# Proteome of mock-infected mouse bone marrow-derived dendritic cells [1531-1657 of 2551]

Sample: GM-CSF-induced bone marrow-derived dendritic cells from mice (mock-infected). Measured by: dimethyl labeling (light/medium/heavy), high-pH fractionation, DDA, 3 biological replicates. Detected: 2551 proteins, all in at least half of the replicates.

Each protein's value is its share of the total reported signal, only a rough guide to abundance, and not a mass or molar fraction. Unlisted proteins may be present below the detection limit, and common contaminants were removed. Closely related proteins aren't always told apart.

{"rank": 1531, "symbol": "Papss2", "description": "Bifunctional 3'-phosphoadenosine 5'-phosphosulfate synthase 2", "share (ppm)": 27, "found_in": "3/3"}
{"rank": 1532, "symbol": "Fcgr1", "description": "High affinity immunoglobulin gamma Fc receptor I", "share (ppm)": 27, "found_in": "3/3"}
{"rank": 1533, "symbol": "Chmp1a", "description": "Charged multivesicular body protein 1a", "share (ppm)": 27, "found_in": "3/3"}
{"rank": 1534, "symbol": "Abcf2", "description": "ATP-binding cassette sub-family F member 2", "share (ppm)": 27, "found_in": "3/3"}
{"rank": 1535, "symbol": "Fkbp8", "description": "Peptidyl-prolyl cis-trans isomerase FKBP8", "share (ppm)": 27, "found_in": "3/3"}
{"rank": 1536, "symbol": "Sae1", "description": "SUMO-activating enzyme subunit 1", "share (ppm)": 27, "found_in": "3/3"}
{"rank": 1537, "symbol": "Fkbp15", "description": "FK506-binding protein 15", "share (ppm)": 27, "found_in": "3/3"}
{"rank": 1538, "symbol": "Renbp", "description": "N-acylglucosamine 2-epimerase", "share (ppm)": 27, "found_in": "3/3"}
{"rank": 1539, "symbol": "Fn1", "description": "Fibronectin", "share (ppm)": 27, "found_in": "3/3"}
{"rank": 1540, "symbol": "Pstpip2", "description": "Proline-serine-threonine phosphatase-interacting protein 2", "share (ppm)": 26, "found_in": "3/3"}
{"rank": 1541, "symbol": "Anp32e", "description": "Acidic leucine-rich nuclear phosphoprotein 32 family member E", "share (ppm)": 26, "found_in": "2/3"}
{"rank": 1542, "symbol": "Rbbp4", "description": "Histone-binding protein RBBP4", "share (ppm)": 26, "found_in": "2/3"}
{"rank": 1543, "symbol": "Thrap3", "description": "Thyroid hormone receptor-associated protein 3", "share (ppm)": 26, "found_in": "3/3"}
{"rank": 1544, "symbol": "Ubn2", "description": "Ubinuclein-2", "share (ppm)": 26, "found_in": "2/3"}
{"rank": 1545, "symbol": "Rraga/Rragb", "description": "Ras-related GTP-binding protein A", "share (ppm)": 26, "found_in": "3/3"}
{"rank": 1546, "symbol": "Dok2", "description": "Docking protein 2", "share (ppm)": 26, "found_in": "3/3"}
{"rank": 1547, "symbol": "Hnrnpll", "description": "Heterogeneous nuclear ribonucleoprotein L-like", "share (ppm)": 26, "found_in": "3/3"}
{"rank": 1548, "symbol": "Tert", "description": "Telomerase reverse transcriptase", "share (ppm)": 26, "found_in": "3/3"}
{"rank": 1549, "symbol": "Tmx2", "description": "Thioredoxin-related transmembrane protein 2", "share (ppm)": 26, "found_in": "3/3"}
{"rank": 1550, "symbol": "Rad23b", "description": "UV excision repair protein RAD23 homolog B", "share (ppm)": 26, "found_in": "3/3"}
{"rank": 1551, "symbol": "Pigs", "description": "GPI-anchor transamidase component PIGS", "share (ppm)": 26, "found_in": "3/3"}
{"rank": 1552, "symbol": "Srsf4", "description": "Serine/arginine-rich splicing factor 4", "share (ppm)": 26, "found_in": "3/3"}
{"rank": 1553, "symbol": "Tmed3", "description": "Transmembrane emp24 domain-containing protein 3", "share (ppm)": 26, "found_in": "3/3"}
{"rank": 1554, "symbol": "Lxn", "description": "Latexin", "share (ppm)": 26, "found_in": "3/3"}
{"rank": 1555, "symbol": "Rel", "description": "Proto-oncogene c-Rel", "share (ppm)": 26, "found_in": "3/3"}
{"rank": 1556, "symbol": "Aip", "description": "AH receptor-interacting protein", "share (ppm)": 26, "found_in": "3/3"}
{"rank": 1557, "symbol": "Atp2c1", "description": "Calcium-transporting ATPase type 2C member 1", "share (ppm)": 26, "found_in": "3/3"}
{"rank": 1558, "symbol": "Rars2", "description": "Probable arginine--tRNA ligase, mitochondrial", "share (ppm)": 26, "found_in": "3/3"}
{"rank": 1559, "symbol": "Sec23ip", "description": "SEC23-interacting protein", "share (ppm)": 26, "found_in": "3/3"}
{"rank": 1560, "symbol": "Tnfaip8", "description": "Tumor necrosis factor alpha-induced protein 8", "share (ppm)": 26, "found_in": "3/3"}
{"rank": 1561, "symbol": "Elmo1", "description": "Engulfment and cell motility protein 1", "share (ppm)": 26, "found_in": "3/3"}
{"rank": 1562, "symbol": "Acsf2", "description": "Medium-chain acyl-CoA ligase ACSF2, mitochondrial", "share (ppm)": 26, "found_in": "3/3"}
{"rank": 1563, "symbol": "Hnrnpul1", "description": "Heterogeneous nuclear ribonucleoprotein U-like protein 1", "share (ppm)": 25, "found_in": "3/3"}
{"rank": 1564, "symbol": "Pla2g7", "description": "Platelet-activating factor acetylhydrolase", "share (ppm)": 25, "found_in": "3/3"}
{"rank": 1565, "symbol": "Xrn2", "description": "5'-3' exoribonuclease 2", "share (ppm)": 25, "found_in": "3/3"}
{"rank": 1566, "symbol": "Tor3a", "description": "Torsin-3A", "share (ppm)": 25, "found_in": "3/3"}
{"rank": 1567, "symbol": "Ddx6", "description": "Probable ATP-dependent RNA helicase DDX6", "share (ppm)": 25, "found_in": "3/3"}
{"rank": 1568, "symbol": "H2ax", "description": "Histone H2AX", "share (ppm)": 25, "found_in": "3/3"}
{"rank": 1569, "symbol": "Ptpre", "description": "Receptor-type tyrosine-protein phosphatase epsilon", "share (ppm)": 25, "found_in": "3/3"}
{"rank": 1570, "symbol": "Vma22", "description": "Vacuolar ATPase assembly protein VMA22", "share (ppm)": 25, "found_in": "3/3"}
{"rank": 1571, "symbol": "Aimp2", "description": "Aminoacyl tRNA synthase complex-interacting multifunctional protein 2", "share (ppm)": 25, "found_in": "3/3"}
{"rank": 1572, "symbol": "Psme3", "description": "Proteasome activator complex subunit 3", "share (ppm)": 25, "found_in": "3/3"}
{"rank": 1573, "symbol": "Glrx3", "description": "Glutaredoxin-3", "share (ppm)": 25, "found_in": "3/3"}
{"rank": 1574, "symbol": "Slc25a10", "description": "Mitochondrial dicarboxylate carrier", "share (ppm)": 25, "found_in": "3/3"}
{"rank": 1575, "symbol": "Cyria", "description": "CYFIP-related Rac1 interactor A", "share (ppm)": 25, "found_in": "3/3"}
{"rank": 1576, "symbol": "Mbnl1/Mbnl2", "description": "Muscleblind-like protein 1", "share (ppm)": 25, "found_in": "3/3"}
{"rank": 1577, "symbol": "Hspa4l", "description": "Heat shock 70 kDa protein 4L", "share (ppm)": 25, "found_in": "3/3"}
{"rank": 1578, "symbol": "Cds2", "description": "Phosphatidate cytidylyltransferase 2", "share (ppm)": 25, "found_in": "3/3"}
{"rank": 1579, "symbol": "Edc4", "description": "Enhancer of mRNA-decapping protein 4", "share (ppm)": 25, "found_in": "3/3"}
{"rank": 1580, "symbol": "Psmd9", "description": "26S proteasome non-ATPase regulatory subunit 9", "share (ppm)": 25, "found_in": "3/3"}
{"rank": 1581, "symbol": "Selenbp1/Selenbp2", "description": "Methanethiol oxidase", "share (ppm)": 25, "found_in": "3/3"}
{"rank": 1582, "symbol": "Rftn1", "description": "Raftlin", "share (ppm)": 25, "found_in": "3/3"}
{"rank": 1583, "symbol": "Hmgb3", "description": "High mobility group protein B3", "share (ppm)": 25, "found_in": "3/3"}
{"rank": 1584, "symbol": "Abraxas2", "description": "BRISC complex subunit Abraxas 2", "share (ppm)": 25, "found_in": "3/3"}
{"rank": 1585, "symbol": "Bst1", "description": "ADP-ribosyl cyclase/cyclic ADP-ribose hydrolase 2", "share (ppm)": 24, "found_in": "3/3"}
{"rank": 1586, "symbol": "Prkx", "description": "cAMP-dependent protein kinase catalytic subunit PRKX", "share (ppm)": 24, "found_in": "3/3"}
{"rank": 1587, "symbol": "Mrps21", "description": "Small ribosomal subunit protein bS21m", "share (ppm)": 24, "found_in": "3/3"}
{"rank": 1588, "symbol": "Mrps26", "description": "Small ribosomal subunit protein mS26", "share (ppm)": 24, "found_in": "3/3"}
{"rank": 1589, "symbol": "Cul1", "description": "Cullin-1", "share (ppm)": 24, "found_in": "3/3"}
{"rank": 1590, "symbol": "Tsn", "description": "Translin", "share (ppm)": 24, "found_in": "3/3"}
{"rank": 1591, "symbol": "Nsfl1c", "description": "NSFL1 cofactor p47", "share (ppm)": 24, "found_in": "3/3"}
{"rank": 1592, "symbol": "Ado", "description": "2-aminoethanethiol dioxygenase", "share (ppm)": 24, "found_in": "2/3"}
{"rank": 1593, "symbol": "Tbc1d15", "description": "TBC1 domain family member 15", "share (ppm)": 24, "found_in": "3/3"}
{"rank": 1594, "symbol": "Sh3glb1", "description": "Endophilin-B1", "share (ppm)": 24, "found_in": "3/3"}
{"rank": 1595, "symbol": "Snrpa1", "description": "U2 small nuclear ribonucleoprotein A'", "share (ppm)": 24, "found_in": "3/3"}
{"rank": 1596, "symbol": "Tmco1", "description": "Calcium load-activated calcium channel", "share (ppm)": 24, "found_in": "3/3"}
{"rank": 1597, "symbol": "Eps8", "description": "Epidermal growth factor receptor kinase substrate 8", "share (ppm)": 24, "found_in": "3/3"}
{"rank": 1598, "symbol": "Diaph2", "description": "Protein diaphanous homolog 2", "share (ppm)": 24, "found_in": "3/3"}
{"rank": 1599, "symbol": "Mcts1", "description": "Malignant T-cell-amplified sequence 1", "share (ppm)": 24, "found_in": "3/3"}
{"rank": 1600, "symbol": "Nasp", "description": "Nuclear autoantigenic sperm protein", "share (ppm)": 24, "found_in": "3/3"}
{"rank": 1601, "symbol": "Taok3", "description": "Serine/threonine-protein kinase TAO3", "share (ppm)": 24, "found_in": "3/3"}
{"rank": 1602, "symbol": "Cep78", "description": "Centrosomal protein of 78 kDa", "share (ppm)": 24, "found_in": "3/3"}
{"rank": 1603, "symbol": "Necap2", "description": "Adaptin ear-binding coat-associated protein 2", "share (ppm)": 24, "found_in": "3/3"}
{"rank": 1604, "symbol": "Ap3s1", "description": "AP-3 complex subunit sigma-1", "share (ppm)": 23, "found_in": "3/3"}
{"rank": 1605, "symbol": "Vwa8", "description": "von Willebrand factor A domain-containing protein 8", "share (ppm)": 23, "found_in": "3/3"}
{"rank": 1606, "symbol": "Pip4k2a", "description": "Phosphatidylinositol 5-phosphate 4-kinase type-2 alpha", "share (ppm)": 23, "found_in": "3/3"}
{"rank": 1607, "symbol": "Cdk5rap3", "description": "CDK5 regulatory subunit-associated protein 3", "share (ppm)": 23, "found_in": "3/3"}
{"rank": 1608, "symbol": "Lyrm4", "description": "LYR motif-containing protein 4", "share (ppm)": 23, "found_in": "3/3"}
{"rank": 1609, "symbol": "Stx4", "description": "Syntaxin-4", "share (ppm)": 23, "found_in": "3/3"}
{"rank": 1610, "symbol": "Ppp2r5a", "description": "Serine/threonine-protein phosphatase 2A 56 kDa regulatory subunit alpha isoform", "share (ppm)": 23, "found_in": "3/3"}
{"rank": 1611, "symbol": "Sf3a1", "description": "Splicing factor 3A subunit 1", "share (ppm)": 23, "found_in": "3/3"}
{"rank": 1612, "symbol": "Dnaja3", "description": "DnaJ homolog subfamily A member 3, mitochondrial", "share (ppm)": 23, "found_in": "3/3"}
{"rank": 1613, "symbol": "Ubr4", "description": "E3 ubiquitin-protein ligase UBR4", "share (ppm)": 23, "found_in": "3/3"}
{"rank": 1614, "symbol": "Mapre2", "description": "Microtubule-associated protein RP/EB family member 2", "share (ppm)": 23, "found_in": "3/3"}
{"rank": 1615, "symbol": "Nipsnap2", "description": "Protein NipSnap homolog 2", "share (ppm)": 23, "found_in": "3/3"}
{"rank": 1616, "symbol": "Ano6", "description": "Anoctamin-6", "share (ppm)": 23, "found_in": "3/3"}
{"rank": 1617, "symbol": "Snrpa", "description": "U1 small nuclear ribonucleoprotein A", "share (ppm)": 23, "found_in": "3/3"}
{"rank": 1618, "symbol": "Ilf3", "description": "Interleukin enhancer-binding factor 3", "share (ppm)": 23, "found_in": "3/3"}
{"rank": 1619, "symbol": "P4ha1", "description": "Prolyl 4-hydroxylase subunit alpha-1", "share (ppm)": 23, "found_in": "2/3"}
{"rank": 1620, "symbol": "Hras", "description": "GTPase HRas", "share (ppm)": 23, "found_in": "3/3"}
{"rank": 1621, "symbol": "Sec23a", "description": "Protein transport protein Sec23A", "share (ppm)": 23, "found_in": "3/3"}
{"rank": 1622, "symbol": "Cops8", "description": "COP9 signalosome complex subunit 8", "share (ppm)": 23, "found_in": "3/3"}
{"rank": 1623, "symbol": "Gdi1", "description": "Rab GDP dissociation inhibitor alpha", "share (ppm)": 23, "found_in": "3/3"}
{"rank": 1624, "symbol": "Atf1/Creb1", "description": "Cyclic AMP-dependent transcription factor ATF-1", "share (ppm)": 23, "found_in": "3/3"}
{"rank": 1625, "symbol": "Sumo1", "description": "Small ubiquitin-related modifier 1", "share (ppm)": 23, "found_in": "3/3"}
{"rank": 1626, "symbol": "Fam136a", "description": "Protein FAM136A", "share (ppm)": 23, "found_in": "3/3"}
{"rank": 1627, "symbol": "Ptms", "description": "Parathymosin", "share (ppm)": 23, "found_in": "3/3"}
{"rank": 1628, "symbol": "Hip1", "description": "Huntingtin-interacting protein 1", "share (ppm)": 22, "found_in": "3/3"}
{"rank": 1629, "symbol": "Gatm", "description": "Glycine amidinotransferase, mitochondrial", "share (ppm)": 22, "found_in": "3/3"}
{"rank": 1630, "symbol": "Ide", "description": "Insulin-degrading enzyme", "share (ppm)": 22, "found_in": "3/3"}
{"rank": 1631, "symbol": "Dync1li2", "description": "Cytoplasmic dynein 1 light intermediate chain 2", "share (ppm)": 22, "found_in": "3/3"}
{"rank": 1632, "symbol": "Mcm3", "description": "DNA replication licensing factor MCM3", "share (ppm)": 22, "found_in": "3/3"}
{"rank": 1633, "symbol": "Fxr1", "description": "RNA-binding protein FXR1", "share (ppm)": 22, "found_in": "3/3"}
{"rank": 1634, "symbol": "Sptlc1", "description": "Serine palmitoyltransferase 1", "share (ppm)": 22, "found_in": "3/3"}
{"rank": 1635, "symbol": "Adgre5", "description": "Adhesion G protein-coupled receptor E5", "share (ppm)": 22, "found_in": "3/3"}
{"rank": 1636, "symbol": "Vbp1", "description": "Prefoldin subunit 3", "share (ppm)": 22, "found_in": "3/3"}
{"rank": 1637, "symbol": "Plxnb2", "description": "Plexin-B2", "share (ppm)": 22, "found_in": "3/3"}
{"rank": 1638, "symbol": "Clint1", "description": "Clathrin interactor 1", "share (ppm)": 22, "found_in": "3/3"}
{"rank": 1639, "symbol": "Dnase2", "description": "Deoxyribonuclease-2-alpha", "share (ppm)": 22, "found_in": "3/3"}
{"rank": 1640, "symbol": "Pla2g4a", "description": "Cytosolic phospholipase A2", "share (ppm)": 22, "found_in": "3/3"}
{"rank": 1641, "symbol": "Acot8", "description": "Acyl-coenzyme A thioesterase 8", "share (ppm)": 22, "found_in": "3/3"}
{"rank": 1642, "symbol": "Snx9", "description": "Sorting nexin-9", "share (ppm)": 22, "found_in": "3/3"}
{"rank": 1643, "symbol": "Npl", "description": "N-acetylneuraminate lyase", "share (ppm)": 22, "found_in": "3/3"}
{"rank": 1644, "symbol": "Baz1b", "description": "Tyrosine-protein kinase BAZ1B", "share (ppm)": 22, "found_in": "3/3"}
{"rank": 1645, "symbol": "Cops4", "description": "COP9 signalosome complex subunit 4", "share (ppm)": 22, "found_in": "3/3"}
{"rank": 1646, "symbol": "Qki", "description": "KH domain-containing RNA-binding protein QKI", "share (ppm)": 22, "found_in": "3/3"}
{"rank": 1647, "symbol": "Fkbp5", "description": "Peptidyl-prolyl cis-trans isomerase FKBP5", "share (ppm)": 21, "found_in": "3/3"}
{"rank": 1648, "symbol": "Nagk", "description": "N-acetyl-D-glucosamine kinase", "share (ppm)": 21, "found_in": "3/3"}
{"rank": 1649, "symbol": "Nagpa", "description": "N-acetylglucosamine-1-phosphodiester alpha-N-acetylglucosaminidase", "share (ppm)": 21, "found_in": "3/3"}
{"rank": 1650, "symbol": "Stk4", "description": "Serine/threonine-protein kinase 4", "share (ppm)": 21, "found_in": "3/3"}
{"rank": 1651, "symbol": "Dhodh", "description": "Dihydroorotate dehydrogenase (quinone), mitochondrial", "share (ppm)": 21, "found_in": "3/3"}
{"rank": 1652, "symbol": "Golm1", "description": "Golgi membrane protein 1", "share (ppm)": 21, "found_in": "3/3"}
{"rank": 1653, "symbol": "Ccdc127", "description": "Coiled-coil domain-containing protein 127", "share (ppm)": 21, "found_in": "3/3"}
{"rank": 1654, "symbol": "Slc2a1", "description": "Solute carrier family 2, facilitated glucose transporter member 1", "share (ppm)": 21, "found_in": "3/3"}
{"rank": 1655, "symbol": "Mycbp2", "description": "E3 ubiquitin-protein ligase MYCBP2", "share (ppm)": 21, "found_in": "3/3"}
{"rank": 1656, "symbol": "Mpp1", "description": "55 kDa erythrocyte membrane protein", "share (ppm)": 21, "found_in": "3/3"}
{"rank": 1657, "symbol": "Wdr91", "description": "WD repeat-containing protein 91", "share (ppm)": 21, "found_in": "3/3"}